**dnc-3, DyNactin Complex component, Caenorhabditis elegans**

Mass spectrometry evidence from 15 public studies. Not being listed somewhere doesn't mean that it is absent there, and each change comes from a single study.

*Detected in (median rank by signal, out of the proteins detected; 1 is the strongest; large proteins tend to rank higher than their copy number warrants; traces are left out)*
- whole body  rank 1700 of 5100 (3 studies, 1700 to 2300)
- whole animal  rank 1700 of 5200 (2 studies, 1200 to 2200)
- embryo  rank 1100 of 1900 (1 study)
- whole organism  rank 1700 of 3800 (5 studies, 920 to 1800)
- gonad  rank 1500 of 2700 (1 study)
- young adult  rank 3200 of 5200 (2 studies, 2700 to 3700)

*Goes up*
- day 5 vs day 1 of adulthood, wild type [whole adult C. elegans worms]: 1.8× (n=4)
- day 15 vs day 1 of adulthood, wild type [whole adult C. elegans worms]: 1.5× (n=4)

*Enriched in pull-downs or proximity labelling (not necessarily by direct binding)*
- DAF-16::TurboID pull-down vs control line pull-down, wild-type background [streptavidin pull-downs of biotinylated proteins from whole Caenorhabditis elegans animals]: quantified only in DAF-16 wild type (n=3)
- DAF-16::TurboID pull-down in daf-2(e1370) vs control line pull-down [streptavidin pull-downs of biotinylated proteins from whole Caenorhabditis elegans animals]: quantified only in DAF-16 daf-2 (n=3)

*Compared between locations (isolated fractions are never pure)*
- gonad vs intestine [Caenorhabditis elegans]: 3.7× higher (n=3)